recG – ATP-dependent DNA helicase RecG, Pseudomonas putida

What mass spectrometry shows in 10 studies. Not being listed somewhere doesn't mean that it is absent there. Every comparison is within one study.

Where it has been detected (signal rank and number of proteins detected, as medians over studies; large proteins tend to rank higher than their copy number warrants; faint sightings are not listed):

  cultured cells: no. 1200 of 2100 (9 studies, middle half 1200 to 1400)

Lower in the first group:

  2 g/L isoprenol vs glucose, in Pseudomonas putida KT2440 wild-type cells carrying plasmid pTE518: 9.8× (n=2)
  CRISPRi PP_0813+PP_0814+PP_0815 vs control strain, in Pseudomonas putida KT2440 CRISPRi strains engineered for isoprenol production: 1.9× (n=3)